**SEPTIN3, Neuronal-specific septin-3 in Homo sapiens (entries 1 to 164 of 328)**

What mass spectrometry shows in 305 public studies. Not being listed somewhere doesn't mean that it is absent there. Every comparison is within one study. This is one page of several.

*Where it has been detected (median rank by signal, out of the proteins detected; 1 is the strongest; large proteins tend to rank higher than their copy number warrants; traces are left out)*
• temporal cortex	no. 150 of 4800 (2 studies, 140 to 170)
• dorsolateral prefrontal cortex	no. 140 of 2800 (1 study)
• neurons	no. 210 of 5800 (1 study)
• cerebral cortex	no. 200 of 4600 (6 studies, 140 to 320)
• middle temporal gyrus	no. 170 of 3200 (1 study)
• amygdala	no. 120 of 1700 (1 study)
• double-positive cells	no. 240 of 5800 (1 study)
• dentate gyrus	no. 240 of 4900 (1 study)
• frontal cortex	no. 210 of 3500 (6 studies, 130 to 550)
• iPSC-derived neural cells	no. 340 of 8300 (1 study)
• iPSC-derived dopaminergic neurons	no. 360 of 8800 (1 study)
• sensorimotor cortex	no. 230 of 3200 (1 study)
• telencephalic organoids	no. 320 of 5900 (1 study)
• cerebellum	no. 280 of 3700 (5 studies, 240 to 510)
• premotor cortex	no. 290 of 3700 (1 study)
• brain	no. 320 of 4300 (6 studies, 120 to 630)
• iPSC-derived neuronal cells	no. 460 of 7600 (1 study)
• cortical plate	no. 270 of 2600 (1 study)
• hippocampus	no. 340 of 4100 (4 studies, 150 to 530)
• perirhinal cortex	no. 380 of 4900 (1 study)
• induced neurons	no. 430 of 5900 (5 studies, 240 to 1700)
• CA1 region of hippocampus	no. 430 of 5300 (1 study)
• prefrontal cortex	no. 240 of 1600 (3 studies, 170 to 300)
• cortical organoids	no. 420 of 4800 (5 studies, 320 to 750)
• pluripotent stem cell-derived neurons	no. 400 of 4100 (1 study)
• parietal cortex	no. 390 of 3700 (1 study)
• entorhinal cortex	no. 480 of 4800 (1 study)
• motor cortex	no. 400 of 3000 (1 study)
• cerebellar cortex	no. 250 of 1100 (2 studies, 210 to 290)
• cortical neurons	no. 350 of 2200 (1 study)
• temporal lobe	no. 460 of 3800 (1 study)
• occipital cortex	no. 480 of 3800 (1 study)
• iPSC-derived neurons	no. 680 of 6800 (6 studies, 210 to 5200)
• olfactory bulb	no. 470 of 3000 (2 studies, 270 to 660)
• midbrain organoids	no. 570 of 4400 (2 studies, 290 to 860)
• medulloblastoma tumor	no. 790 of 8300 (1 study)
• spinal cord	no. 260 of 820 (1 study)
• iPSC-derived midbrain dopaminergic neurons	no. 790 of 6800 (2 studies, 690 to 890)
• brainstem	no. 640 of 4000 (1 study)
• meninges	no. 530 of 2400 (1 study)
• cerebral organoids	no. 820 of 5700 (8 studies, middle half 630 to 1000)
• subplate	no. 310 of 830 (1 study)
• medulloblastoma	no. 1000 of 7700 (2 studies, 770 to 1200)
• striatum	no. 330 of 840 (1 study)
• substantia nigra	no. 660 of 3200 (4 studies, 390 to 880)
• brain parenchyma	no. 280 of 570 (1 study)
• Purkinje cells	no. 690 of 3400 (1 study)
• cerebellar white matter	no. 360 of 890 (1 study)
• iPSC-derived cortical neurons	no. 960 of 5500 (2 studies, 480 to 1400)
• lateral ganglionic eminence	no. 370 of 770 (1 study)
• medulla oblongata	no. 730 of 2900 (1 study)
• glioblastoma tumor	no. 770 of 3100 (1 study)
• high-grade glioma	no. 820 of 3500 (2 studies, 600 to 1000)
• white matter	no. 630 of 2000 (6 studies, 180 to 750)
• dorsal subventricular zone	no. 420 of 770 (1 study)
• brain organoids (Homo sapiens with Oropouche virus)	no. 1100 of 5200 (1 study)
• neural progenitor cells	no. 1300 of 5700 (5 studies, 650 to 2400)
• trigeminal ganglion	no. 830 of 2300 (1 study)
• CaOV3 cells	no. 1200 of 5000 (1 study)
• medial ganglionic eminence	no. 480 of 760 (1 study)
• frontal lobe	no. 960 of 3000 (1 study)
• skeletal muscle organoids	no. 550 of 920 (1 study)
• iPSC-derived astrocytes	no. 1500 of 6100 (2 studies, 1000 to 2000)
• ventricular zone	no. 1100 of 2600 (1 study)
• Merkel cell carcinoma xenograft tumor (Homo sapiens with Mus musculus)	no. 2200 of 11000 (1 study)
• neural stem cells	no. 2100 of 8400 (2 studies, 1400 to 2700)
• neural stem cell spheroids	no. 1200 of 2600 (1 study)
• lung tumor	no. 1900 of 6600 (2 studies, 1100 to 2700)
• LGG275 astrocytoma cells	no. 1700 of 5300 (1 study)
• memory T cells	no. 1800 of 5500 (1 study)
• ovarian tumor	no. 2200 of 7700 (2 studies, 1000 to 3400)
• differentiated neural progenitor cells	no. 1900 of 5900 (1 study)
• MAST109 cells	no. 2400 of 8700 (1 study)
• HFF-1 cells (Homo sapiens with Human betaherpesvirus 5)	no. 1800 of 5100 (1 study)
• THP-1 macrophages (Homo sapiens with Vaccinia virus)	no. 2200 of 7200 (1 study)
• COR-L24 cells	no. 2500 of 8500 (1 study)
• HaCaT cells	no. 2400 of 8400 (1 study)
• NCI-H660 cells	no. 2600 of 9500 (1 study)
• KCNR cells	no. 2500 of 8700 (1 study)
• iris	no. 1400 of 2800 (1 study)
• pancreatic islets	no. 2000 of 5200 (2 studies, 1800 to 2200)
• NCI-H929 cells	no. 2600 of 8500 (1 study)
• retinal pigment epithelium	no. 2400 of 7100 (1 study)
• iPSC-derived cardiac cells	no. 2400 of 6800 (1 study)
• Mast97 cells	no. 2800 of 8700 (1 study)
• iPSC-derived microglia	no. 2400 of 6500 (1 study)
• iPSC-derived cardiomyocytes	no. 3200 of 11000 (1 study)
• MKL-1 cells (Homo sapiens with Merkel cell polyomavirus)	no. 1900 of 3900 (1 study)
• naive T cells	no. 2200 of 5400 (1 study)
• glioblastoma cells	no. 1800 of 3600 (3 studies, 670 to 4600)
• teratoma	no. 1800 of 3400 (1 study)
• Panc 10.05 cells	no. 2300 of 5500 (1 study)
• LNCaP cells	no. 2500 of 6400 (4 studies, 2400 to 3500)
• LNCaP AI cells	no. 2600 of 6700 (1 study)
• SK-N-BE(2) cells	no. 2600 of 6600 (2 studies, 2200 to 3000)
• AsPC-1 cells	no. 2600 of 6700 (1 study)
• prostate cancer cells	no. 3200 of 9600 (1 study)
• U-87 MG cells	no. 2800 of 7400 (1 study)
• KURAMOCHI cells	no. 2400 of 5100 (1 study)
• SK-N-BE(2) cells (Homo sapiens with Human alphaherpesvirus 3)	no. 2500 of 5600 (1 study)
• stem cell-derived cerebral organoids	no. 2500 of 5600 (1 study)
• brainstem organoids	no. 1900 of 3000 (1 study)
• HFFF-TERT fibroblasts (Homo sapiens with Human betaherpesvirus 5)	no. 3000 of 7800 (1 study)
• HEK293T cells (Homo sapiens with Severe acute respiratory syndrome coronavirus 2)	no. 2500 of 5200 (1 study)
• differentiated neurons	no. 2000 of 3200 (1 study)
• IMR-32 cells	no. 2000 of 3200 (1 study)
• left ventricle	no. 2200 of 3800 (1 study)
• lentoid bodies	no. 3300 of 8700 (1 study)
• GSC456 glioblastoma stem cells	no. 3000 of 7000 (1 study)
• craniopharyngioma	no. 2200 of 3600 (1 study)
• embryoid bodies	no. 3100 of 7200 (1 study)
• mammary xenograft tumor (Homo sapiens with Mus musculus)	no. 3300 of 8100 (1 study)
• iPSC-derived midbrain progenitor cells	no. 3000 of 6700 (1 study)
• Jurkat cells	no. 3200 of 7500 (6 studies, 2300 to 5000)
• THP-1 macrophages	no. 2900 of 6300 (2 studies, 2400 to 3400)
• aortic smooth muscle cells	no. 2700 of 5300 (1 study)
• BT-549 cells	no. 3300 of 7500 (1 study)
• foreskin fibroblasts	no. 2600 of 4800 (1 study)
• iPSC-derived astrocytes (Homo sapiens with JC polyomavirus)	no. 3400 of 7600 (1 study)
• WaGa cells (Homo sapiens with Merkel cell polyomavirus)	no. 2500 of 4200 (1 study)
• induced pluripotent stem cells	no. 3500 of 7800 (10 studies, middle half 2800 to 4400)
• cancer cell lines	no. 3400 of 7300 (1 study)
• CD34+ hematopoietic stem/progenitor cells	no. 3400 of 7000 (1 study)
• SK-N-BE(2)-C cells	no. 2800 of 4700 (1 study)
• Ishikawa cells	no. 3300 of 6800 (1 study)
• GAMG cells	no. 3500 of 7400 (1 study)
• U937 cells	no. 3000 of 5400 (2 studies, 2700 to 3300)
• germinal vesicle oocytes	no. 3200 of 6000 (1 study)
• NB1 cells	no. 3800 of 8300 (2 studies, 3400 to 4300)
• embryonic stem cells	no. 3800 of 8100 (4 studies, 2600 to 4900)
• placenta barrier model	no. 3500 of 7000 (1 study)
• JeKo-1 cells	no. 3100 of 5500 (1 study)
• RKO cells	no. 3600 of 7300 (3 studies, 2800 to 3900)
• iPSC-derived retinal pigment epithelium	no. 3700 of 7600 (1 study)
• A2780 cells	no. 3400 of 6100 (2 studies, 2400 to 4400)
• BE(2)-C cells	no. 3800 of 7400 (1 study)
• PC-3 cells	no. 3700 of 7000 (2 studies, 3100 to 4200)
• SH-SY5Y cells	no. 3800 of 7500 (10 studies, middle half 2400 to 4400)
• HFF-1 cells	no. 3200 of 5400 (1 study)
• HEK293T cells	no. 3800 of 7200 (14 studies, middle half 3100 to 4800)
• lung	no. 4200 of 8800 (1 study)
• HEK293A cells	no. 3000 of 4400 (1 study)
• microglia	no. 3900 of 7200 (1 study)
• HCT116 cells	no. 3900 of 7400 (7 studies, 1400 to 5400)
• 22Rv1 cells	no. 3800 of 6700 (3 studies, 2400 to 4500)
• iPSC-derived macrophages	no. 3400 of 5300 (1 study)
• SKOV3-IP1 cells	no. 3800 of 6300 (1 study)
• HEK293 cells	no. 4100 of 7300 (19 studies, middle half 3300 to 4700)
• OVCAR-8 cells	no. 4000 of 6600 (1 study)
• adrenal gland	no. 3900 of 6300 (1 study)
• PNT1A cells	no. 3600 of 5300 (1 study)
• A-498 cells	no. 4300 of 7400 (1 study)
• SKM-1 cells	no. 3900 of 6000 (1 study)
• MDA-MB-468 cells	no. 4800 of 8800 (2 studies, 4100 to 5500)
• U2OS cells	no. 4300 of 7000 (4 studies, 3600 to 5000)
• SUM159PT cells	no. 3800 of 5500 (1 study)
• cultured cancer cells	no. 4700 of 8300 (1 study)
• melanoma	no. 4500 of 7400 (2 studies, 3800 to 5100)
• VCaP cells	no. 4400 of 7100 (1 study)
• MCF-7 cells	no. 4600 of 7900 (4 studies, 4400 to 5800)
• THP-1 cells	no. 4100 of 6000 (1 study)
• KYSE-270 cells	no. 4800 of 8300 (1 study)
• HEK293 Flp-In cells	no. 4800 of 8400 (1 study)
• U1 cells (Homo sapiens with Human immunodeficiency virus 1)	no. 4300 of 6400 (1 study)